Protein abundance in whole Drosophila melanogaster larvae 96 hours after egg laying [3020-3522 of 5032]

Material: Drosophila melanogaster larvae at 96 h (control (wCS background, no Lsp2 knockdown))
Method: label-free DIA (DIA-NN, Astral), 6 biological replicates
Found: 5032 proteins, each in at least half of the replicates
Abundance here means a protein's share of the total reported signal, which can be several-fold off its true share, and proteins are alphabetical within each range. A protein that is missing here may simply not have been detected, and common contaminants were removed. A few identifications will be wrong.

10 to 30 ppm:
gene	description
4E-T	Eukaryotic translation initiation factor 4E transporter
A0A0B4KFR5	Kinesin heavy chain 73, isoform E
AANATL2	Arylalkylamine N-acetyltransferase-like 2
Abi	Abelson interacting protein, isoform D
Acbp3	Acyl-CoA binding protein 3, isoform A
Acph-1	Acid phosphatase 1, isoform B
Adcy1	Adenylate cyclase 1
Agpat2	1-acyl-sn-glycerol-3-phosphate acyltransferase
AhcyL2	Adenosylhomocysteinase-like 2
Aladin	Aladin
AlaRS-m	Alanine--tRNA ligase, mitochondrial
Alg10	Dol-P-Glc:Glc(2)Man(9)GlcNAc(2)-PP-Dol alpha-1,2-glucosyltransferase
Alg11	GDP-Man:Man(3)GlcNAc(2)-PP-Dol alpha-1,2-mannosyltransferase
Alg7	UDP-N-acetylglucosamine--dolichyl-phosphate N-acetylglucosaminephosphotransferase
Alp1	alkaline phosphatase
alpha-Est9	Carboxylic ester hydrolase
alpha-Man-Ia	Mannosyl-oligosaccharide alpha-1,2-mannosidase IA
Alsin2	Putative RNA-binding protein Alsin2
Ance-5	Angiotensin-converting enzyme
anne	Cation-transporting ATPase
anon-EST:fe1H12	Uncharacterized protein, isoform E
anon-EST:Posey113	Uncharacterized protein, isoform B
anon-EST:Posey262	SD22308p
anon-EST:Posey268	RE33981p
anon-WO0118547.80	FI21342p1
anon-WO0140519.252	GH13848p
anon-WO0140519.52	LD28380p
anon-WO0242455.53	Uncharacterized protein, isoform D
AOX2	Aldehyde oxidase 2
Arf1	ADP-ribosylation factor 1
Arfip	Arfaptin
Art7	Protein arginine N-methyltransferase 7
Ask1	Apoptotic signal-regulating kinase 1, isoform C
Asun	Protein asunder
Ate1	Arginyl-tRNA--protein transferase 1
Atf-2	LP09747p
Atg13	Autophagy-related protein 13 homolog
Atg9	Autophagy-related protein 9
ath	ATP-dependent RNA helicase DHX33
ATP7	P-type Cu(+) transporter
BCAS2	Pre-mRNA-splicing factor SPF27
BcDNA.GH02384	BcDNA.GH02384
BcDNA:GH07466	Uncharacterized protein, isoform B
BcDNA:LD22087	Uncharacterized protein, isoform C
BcDNA:LD24586	Ribosome biogenesis regulatory protein
beg	Probable malonyl-CoA-acyl carrier protein transacylase, mitochondrial
BEST:GM10035	Uncharacterized protein, isoform B
betaTub60D	Tubulin beta-3 chain
bif	Bifocal, isoform D
Bka	Bekka
Blos1	Biogenesis of lysosome-related organelles complex 1 subunit 1
botv	Exostosin-3
brun	Protein brunelleschi
BRWD3	BRWD3
bumpel	Brother of rumpel
Bx42	Puff-specific protein Bx42
cact	NF-kappa-B inhibitor cactus
CanA1	Serine/threonine-protein phosphatase 2B catalytic subunit 1
Cbp80	Nuclear cap-binding protein subunit 1
Cchl	Holocytochrome c-type synthase
Ccz1	Vacuolar fusion protein CCZ1 homolog
CDase	Neutral ceramidase
CG10057	LD36051p
CG10135	MIP06012p
CG10214	Probable oligoribonuclease
cg11777	Peptidyl-prolyl cis-trans isomerase
CG1218	Histone PARylation factor 1-like
CG12822-PA	Uncharacterized protein, isoform A
CG1295	Uncharacterized protein, isoform C
CG13372	LD21943p
CG13690	Ribonuclease H2 subunit A
CG13805	Chitin-binding type-2 domain-containing protein
CG14043	KIF-binding protein
CG14286	UPF0488 protein CG14286
CG15027	Translation machinery-associated protein 16 homolog
CG1598	ATPase ASNA1 homolog
CG16760	Purine nucleoside phosphorylase
CG17486	Asparagine synthetase domain-containing protein CG17486
CG17528	Serine/threonine-protein kinase CG17528
CG1785	Ribosome biogenesis protein NOP53
CG2182	Gametogenetin-binding protein 2-like
CG2614	eEF1A lysine and N-terminal methyltransferase homolog
CG31915	Glycosyltransferase 25 family member
CG40289	Uncharacterized protein, isoform C
CG43427	Uncharacterized protein CG43427
CG4751	MPN domain-containing protein CG4751
CG4968	Ubiquitin thioesterase otubain-like
CG5240	Peptidase S1 domain-containing protein
CG5340	LD12611p
CG5356	U6 snRNA-associated Sm-like protein LSm4
CG7694	E3 ubiquitin-protein ligase RNF181 homolog
CG8654-RA	GH28654p
CG9216	Uncharacterized protein, isoform F
ck	Myosin-VIIa
clone	Titin
clt	Cricklet
Cmtr1	Cap-specific mRNA (nucleoside-2'-O-)-methyltransferase 1
cno	Canoe, isoform H
Cog3	Conserved oligomeric Golgi complex subunit 3
conv	Acid labile subunit
Coq9	Ubiquinone biosynthesis protein COQ9, mitochondrial
Cpr65Av	Cuticular protein 65Av
Cpsf5	Cleavage and polyadenylation specificity factor subunit 5
Cpsf73	Cleavage and polyadenylation specificity factor 73
CRIF	Large ribosomal subunit protein mL64
crol	CROL ALPHA
Csk	Tyrosine-protein kinase
CSN5	COP9 signalosome complex subunit 5
CstF64	Cleavage stimulation factor 64 kD subunit
CT16355	RE59088p
CT23878	LD30178p
CT35055	Uncharacterized protein, isoform B
CT39634	Interference hedgehog
Ctf4	Chromosome transmission fidelity 4
Ctr1B	Copper transport protein
Ctr9	Ctr9, isoform A
cu	Nocturnin
Cul1	Cullin homolog 1
Cul5	Cullin-5
Cyp12c1	Probable cytochrome P450 12c1, mitochondrial
Cyp12e1	Probable cytochrome P450 12e1, mitochondrial
Cyp4ac1	Probable cytochrome P450 4ac1
Cyp4ad1	Probable cytochrome P450 4ad1
Cyp4p3	Probable cytochrome P450 4p3
Cyp6a17	Probable cytochrome P450 6a17
Cyp6a23	Probable cytochrome P450 6a23
d3635	2',5'-phosphodiesterase 12
Dbp21E2	DEAD box protein 21E2
Dbp73D	Probable ATP-dependent RNA helicase Dbp73D
Dic1	BcDNA.GH02431
Dif	Dorsal-related immunity factor, isoform C
dind	Diamond
Dlc90F	Dynein light chain Tctex-type
Dlg5	Discs large 5, isoform D
DmelL7	LP07116p
Dmel\CG10194	GH04973p
Dmel\CG10226	Uncharacterized protein, isoform A
Dmel\CG10337	ascorbate ferrireductase (transmembrane)
Dmel\CG10375	LD07883p
Dmel\CG10467	Aldose 1-epimerase
Dmel\CG10560	GH11066p
Dmel\CG10814	LP01339p
Dmel\CG10973	LD28549p
Dmel\CG11158	RH22417p
Dmel\CG11180	Uncharacterized protein, isoform A
Dmel\CG1143	Uncharacterized protein, isoform A
Dmel\CG11562	GEO07775p1
Dmel\CG1172	RE42193p
Dmel\CG11883	Uncharacterized protein, isoform C
Dmel\CG12010	AAA+ ATPase domain-containing protein
Dmel\CG12093	AT02196p
Dmel\CG12560	IP09231p
Dmel\CG12567	LD01937p
Dmel\CG12715	Glycosyltransferase family 92 protein
Dmel\CG12909	CG12909 protein
Dmel\CG13124	LP20791p
Dmel\CG13369	Ribokinase
Dmel\CG1344	Uncharacterized protein, isoform A
Dmel\CG13907	GH22266p
Dmel\CG14787	EG:BACN32G11.4 protein
Dmel\CG14795	Uncharacterized protein
Dmel\CG1578	Diphthine--ammonia ligase
Dmel\CG15814	FI05221p
Dmel\CG1582	Putative ATP-dependent RNA helicase DHX57
Dmel\CG1635	LD44914p
Dmel\CG16753	LD46404p
Dmel\CG16898	FI06026p
Dmel\CG16953	GH12359p
Dmel\CG16989	HEAT repeat-containing protein 6
Dmel\CG17109	N-acyl-aliphatic-L-amino acid amidohydrolase
Dmel\CG17110	N-acyl-aliphatic-L-amino acid amidohydrolase
Dmel\CG17224	FI09636p
Dmel\CG17266	Peptidyl-prolyl cis-trans isomerase
Dmel\CG17600	Uncharacterized protein, isoform D
Dmel\CG17660	GH17801p
Dmel\CG18081	Zinc finger protein 706
Dmel\CG18327	Uncharacterized protein, isoform A
Dmel\CG18493	Serine protease K12H4.7
Dmel\CG18528	RE57978p
Dmel\CG1951	LD39455p
Dmel\CG2076	RH72958p
Dmel\CG2663	Uncharacterized protein, isoform A
Dmel\CG2972	RNA-binding protein NOB1
Dmel\CG30392	Uncharacterized protein, isoform A
Dmel\CG31140	Diacylglycerol kinase
Dmel\CG31221	GH25289p
Dmel\CG31373	Peptide deformylase
Dmel\CG3163	LD24355p
Dmel\CG31729	Phospholipid-transporting ATPase
Dmel\CG3308	Deoxyribonuclease TATDN1
Dmel\CG34301	GEO11065p1
Dmel\CG34305	GEO11102p1
Dmel\CG3847	LD24968p
Dmel\CG3907	GH07226p
Dmel\CG4186	Coiled-coil-helix-coiled-coil-helix domain-containing protein 7
Dmel\CG42258	RE29468p
Dmel\CG43736	Uncharacterized protein, isoform I
Dmel\CG4610	Protein MTO1 homolog, mitochondrial
Dmel\CG46459	Mitochondrial nucleoid factor 1
Dmel\CG4658	RE10231p
Dmel\CG5292	RE41712p
Dmel\CG5541	RE23381p
Dmel\CG5577	GH10306p
Dmel\CG5805	GH22160p
Dmel\CG5828	4'-phosphopantetheine phosphatase
Dmel\CG5916	Growth hormone-regulated TBC protein 1
Dmel\CG5986	LD03179p
Dmel\CG6766	Endoplasmic reticulum lectin 1
Dmel\CG6805	Uncharacterized protein, isoform B
Dmel\CG6984	Enoyl-CoA hydratase domain-containing protein 3, mitochondrial
Dmel\CG7139	Smr domain-containing protein
Dmel\CG7246	RE67794p
Dmel\CG7518	Uncharacterized protein, isoform F
Dmel\CG7519	RE39629p
Dmel\CG7536	LD30826p
Dmel\CG7556	GH07340p
Dmel\CG7656	FI11905p
Dmel\CG7724	GH25466p
Dmel\CG8064	GH01043p
Dmel\CG8149	LD31448p
Dmel\CG8323	RE38146p
Dmel\CG8460	Chitinase domain-containing protein 1
Dmel\CG8586	Phenoloxidase-activating factor 2
Dmel\CG8738	Peptidase S1 domain-containing protein
Dmel\CG9135	CG9135 protein
Dmel\CG9259	IP12580p1
Dmel\CG9265	FI23927p1
Dmel\CG9344	U6 snRNA-associated Sm-like protein LSm6
Dmel\CG9578	TIP41-like protein
Dmel\CG9626	Uncharacterized protein, isoform D
Dmel\CG9641	Uncharacterized protein, isoform B
Dmel\CG9921	RE16337p
Dmel\CG9961	Phosphoglycerate kinase
Dmtn	Dementin, isoform G
DNAlig3	DNA ligase
Doa	Darkener of apricot, isoform R
dock	SH2/SH3 adapter protein dreadlocks
drn	Doctor no, isoform B
drongo	Drongo, isoform I
drosha	ribonuclease III
drpr	Protein draper
DS01368.1	RE25285p
Dus1	tRNA-dihydrouridine(16/17) synthase
Dyb	Dystrobrevin
Ect3	Beta-galactosidase
ed	Echinoid, isoform C
Egfr	Receptor protein-tyrosine kinase
Ehbp1	Eps15 homology domain containing protein-binding protein 1, isoform F
eIF4EHP	Eukaryotic translation initiation factor 4E homologous protein, isoform D
Elmod	LD01482p
Elp6	Elongator complex protein 6
EMC2A	ER membrane protein complex subunit 2
EndoU	Uridylate-specific endoribonuclease EndoU
Enoph	Enolase-phosphatase E1
Epg5	Ectopic P granules protein 5 homolog
Ero1L	Ero1-like protein
Exo70	Exocyst complex component 7
Exo84	Exocyst complex component 8
fau	Protein anoxia up-regulated
FCHo2	Uncharacterized protein, isoform A
Fibp	AFGF intracellular binding protein
fliI	Protein flightless-1
GAPsec	TBC1 domain family member 13
Gas41	YEATS domain-containing protein 4
GCC185	FI04457p
gfzf	GST-containing FLYWCH zinc-finger protein
GILT3	GILT-like protein 3
Glug	Uncharacterized protein, isoform A
Glyctk	Glycerate kinase
Gprk1	G protein-coupled receptor kinase 1
Gprk2	G protein-coupled receptor kinase 2
Grip71	Grip71
GstE6	Glutathione S transferase E6
Gug	Grunge, isoform F
Hacl	2-hydroxyacyl-CoA lyase
Had2	L-gulonate 3-dehydrogenase
haf	Hattifattener, isoform G
HemK2	Methyltransferase HEMK2
Hip14	Palmitoyltransferase Hip14
Hmgs	Hydroxymethylglutaryl-CoA synthase
hop	Tyrosine-protein kinase hopscotch
HP1c	Heterochromatin protein 1c
hppy	Mitogen-activated protein kinase kinase kinase kinase
hrm	Hermes, isoform A
HtrA2	Serine protease HTRA2, mitochondrial
hyd	E3 ubiquitin-protein ligase hyd
IA-2	IA-2 protein tyrosine phosphatase, isoform E
idc	Identity crisis
Idi	isopentenyl-diphosphate Delta-isomerase
ine	Sodium- and chloride-dependent GABA transporter ine
Inx7	Innexin inx7
Irk2	Inwardly rectifying potassium channel 2, isoform D
janA	Sex-regulated protein janus-A
JIL-1	Chromosomal serine/threonine-protein kinase JIL-1
Kaz	E3 ubiquitin-protein transferase MAEA
Kcmf1	E3 ubiquitin-protein ligase Kcmf1
kis	Kismet, isoform D
Klp61F	Kinesin-like protein Klp61F
Klp64D	Kinesin-like protein
krz	Kurtz arrestin
ksh	Protein kish
kuk	Kugelkern, isoform A
l(2)10685	NOL1/NOP2/Sun domain family member 4
l(2)37Bb	FAD-dependent oxidoreductase domain-containing protein 1 homolog
l(2)SH0542	IP20706p
lambdaTry	LambdaTry
Lamtor4	Ragulator complex protein LAMTOR4 homolog
Lar	Tyrosine-protein phosphatase Lar
Lasp	LIM and SH3 domain protein Lasp
Lcp65Ab1/Lcp65Ab2	Larval cuticle protein 65Ab1
Lipt2	Putative lipoyltransferase 2, mitochondrial
LManV	Alpha-mannosidase
LRR	Leucine-rich repeat, isoform F
LSm1	U6 snRNA-associated Sm-like protein LSm1
mahj	Protein mahjong
mal	Molybdenum cofactor sulfurase
Mal-A2	Maltase A2
Mal-A6	alpha-glucosidase
MAN1	Inner nuclear membrane protein Man1
mask	Ankyrin repeat and KH domain-containing protein mask
Mat89Ba	Nucleolar protein 6
MBD-like	Methyl-CpG binding domain protein-like, isoform C
Mcm2	DNA replication licensing factor Mcm2
Mcm7	DNA replication licensing factor Mcm7
Mdr49	Multidrug resistance protein homolog 49
MED14	Mediator of RNA polymerase II transcription subunit 14
mEFTu2	Elongation factor Tu, mitochondrial
mei-38	Meiotic 38, isoform C
MetRS-m	Methionine--tRNA ligase, mitochondrial
Mettl1	tRNA (guanine-N(7)-)-methyltransferase
MFS14	Putative inorganic phosphate cotransporter
mIF2	FI21480p1
mip130	LD07342p
Miro	Mitochondrial Rho GTPase
Mlf	Myelodysplasia/myeloid leukemia factor, isoform E
mod(mdg4)	Modifier of mdg4
mop	Myopic
mora	Cysteine and histidine-rich domain-containing protein morgana
mRpL18	Large ribosomal subunit protein uL18m
mRpL21	Large ribosomal subunit protein bL21m
mRpL40	Large ribosomal subunit protein mL40
mRpL48	Mitochondrial ribosomal protein L48, isoform A
mRpL52	Large ribosomal subunit protein mL52
mRpS18A	Large ribosomal subunit protein mL66
mRpS35	LD06441p
mrva	Major facilitator superfamily domain-containing protein 1
msn	non-specific serine/threonine protein kinase
mtgo	Miles to go, isoform E
Mtr3	FI01414p
Muc11A	Mucin 11A
Muc68Ca	Mucin 68Ca
Myo10A	Myosin 10A, isoform D
Naa35	N-alpha-acetyltransferase 35, NatC auxiliary subunit homolog
Naa40	N-alpha-acetyltransferase 40
Naprt	Nicotinate phosphoribosyltransferase
Naus	CTTNBP2 N-terminal-like protein
NC2beta	Protein Dr1
nclb	Periodic tryptophan protein 1 homolog
Neos	Neosin, isoform A
Nepl13	Neprilysin-like 13
NO66	Bifunctional lysine-specific demethylase and histidyl-hydroxylase NO66
Noc1	Nucleolar complex protein 1
Noc3	Nucleolar complex protein 3
nonC	Serine/threonine-protein kinase Smg1
Not11	CCR4-NOT transcription complex subunit 11
Npc2e	Niemann-Pick type C-2e
Nrt	Neurotactin
Ns2	Nucleolar GTP-binding protein 2
nuf	Nuclear fallout, isoform G
Nulp1	BcDNA.GH11023
Nup75	Nuclear pore complex protein Nup75
Nup93-2	Nuclear pore protein
nwk	Protein nervous wreck
Oatp58Dc	Solute carrier organic anion transporter family member
Oatp74D	Solute carrier organic anion transporter family member 74D
Obp83cd	Odorant-binding protein 83cd
Odc1	Ornithine decarboxylase 1
oys	Lysophospholipid acyltransferase 6
P5cr-2	Pyrroline-5-carboxylate reductase
Pacs	AT03104p
park	E3 ubiquitin-protein ligase parkin
parvin	GH23568p
Patr-1	Protein associated with topo II related-1, isoform A
PCID2	PCI domain-containing protein 2 homolog
pds5	Precocious dissociation of sisters 5, isoform A
Pen	Importin subunit alpha
Pex1	Peroxisomal ATPase PEX1
Pex5	Peroxisomal targeting signal 1 receptor
Pex6	Peroxin 6, isoform D
Pgam5	Serine/threonine-protein phosphatase Pgam5, mitochondrial
Pgant3	Polypeptide N-acetylgalactosaminyltransferase 3
Pi3K21B	Pi3K21B, isoform B
Pi3K59F	Phosphatidylinositol 3-kinase catalytic subunit type 3
Pi4KIIalpha	Phosphatidylinositol 4-kinase type 2
PIG-S	Phosphatidylinositol glycan anchor biosynthesis class S
Pis	CDP-diacylglycerol--inositol 3-phosphatidyltransferase
pll	Serine/threonine-protein kinase pelle
polo	Serine/threonine-protein kinase polo
PP2C	GM14138p
Prp40	LD24714p
Pten	Phosphatidylinositol 3,4,5-trisphosphate 3-phosphatase and dual-specificity protein phosphatase PTEN
puml	Pummelig, isoform A
Pus1	Pseudouridine synthase 1, isoform A
Q9VA71	FI19924p1
Q9VXA9	Rab-like protein 3
Rab19	Ras-related protein Rab-43
Rab40	RE54550p
RAF2	LD37257p
RanBPM	Ran-binding protein M, isoform G
RapGAP1	Rap GTPase activating protein 1, isoform H
raw	Raw, isoform A
ref(2)P	Protein ref(2)P
RfC38	Replication factor C 38kD subunit, isoform A
RfC4	Replication factor C subunit 2
RhoGAP1A	GH15984p
RhoGEF2	Rho guanine nucleotide exchange factor 2, isoform G
Rip11	Rab11 interacting protein, isoform A
RluA-2	RluA pseudouridine synthase 2, isoform C
RpI1	DNA-directed RNA polymerase I subunit RPA1
RpS15Ab	Small ribosomal subunit protein uS8B
Rrp1	Recombination repair protein 1
Rrp45	Exosome complex component RRP45
rudhira	Rudhira, isoform G
salsa	RNA helicase aquarius
Sara	Zinc finger FYVE domain-containing protein
Sarm	ADP-ribosyl cyclase/cyclic ADP-ribose hydrolase
SCaMC	
SCCRO4	DCN1-like protein 4
scny	Ubiquitin carboxyl-terminal hydrolase 36
Scox	AT19154p
sdk	Sidekick, isoform G
Sec15	Exocyst complex component 6
Sec20	IP18173p
Septin1	Septin-1
SerRS-m	serine--tRNA ligase
Sf3b1	Splicing factor 3b subunit 1, isoform A
shep	Protein alan shepard
sicily	NADH dehydrogenase (ubiquinone) complex I, assembly factor 6 homolog
Sk1	sphingosine kinase
Ski6	FI07225p
slif	LD37241p
SMAP	FI20236p1
SMC1	Structural maintenance of chromosomes protein
Smyd4-1	SET and MYND domain containing, class 4, member 1, isoform B
Snap25	Synaptosomal-associated protein 25
Snmp1	Sensory neuron membrane protein 1
sno	Protein strawberry notch
Snx17	LD15323p
sog	Dorsal-ventral patterning protein Sog
Sp7	Serine protease 7
spdi	FI18193p1
Spf30	Survival of motor neuron-related-splicing factor 30
sphe	trypsin
Src64B	Tyrosine-protein kinase Src64B
SrpRbeta	Signal recognition particle receptor subunit beta
Srrm234	Serine-arginine repetitive matrix 2/3/4, isoform F
St1	GH11818p
St3	Sulfotransferase 3, isoform C
Stim	Stromal interaction molecule homolog
stmA	Protein EFR3 homolog cmp44E
Strica	DREAM
Strip	AT25231p
Su(dx)	E3 ubiquitin-protein ligase Su(dx)
subdued	Anoctamin
Swip-1	EF-hand domain-containing protein D2 homolog
Sym	Symplekin
Syx7	LD23667p
Syx8	Syntaxin 8
Taf6	Transcription initiation factor TFIID subunit 6
Taf9	Transcription initiation factor TFIID subunit 9
Tango11	Transport and Golgi organization protein 11
tapas	MIP19735p
Tdc1	FI02861p
Tg	Transglutaminase, isoform B
thoc5	THO complex subunit 5
Tnpo	Transportin-1
Top3beta	DNA topoisomerase 3-beta
trio	Trio, isoform A
Trpm	Transient receptor potential cation channel, subfamily M, isoform H
Tsp42Ek	IP01824p
tst	LD23303p
tum	Rac GTPase-activating protein 1
tweek	Tweek, isoform H
U2af38	Splicing factor U2af 38 kDa subunit
U3-55K	LD17611p
Ubr1	E3 ubiquitin-protein ligase UBR1
Ufc1	Ubiquitin-fold modifier-conjugating enzyme 1
Ufsp1	Probable Ufm1-specific protease 1
Ufsp2	Probable Ufm1-specific protease 2
Ugt35A1	LD21102p
unk	RING finger protein unkempt
unmet	Carnosine N-methyltransferase unmet
Use1	Vesicle transport protein USE1
Usp2	Ubiquitin carboxyl-terminal hydrolase Usp2
Usp39	ubiquitinyl hydrolase 1
vih	Ubiquitin-conjugating enzyme E2 C
vito	Nucleolar protein 12
Vps13D	Intermembrane lipid transfer protein Vps13D
Vps16B	Vacuolar protein sorting-associated protein 16B
Vps45	Vacuolar protein sorting-associated protein 45
Wnk	Serine/threonine-protein kinase Wnk
yellow-f	L-dopachrome tautomerase yellow-f
yki	Transcriptional coactivator yorkie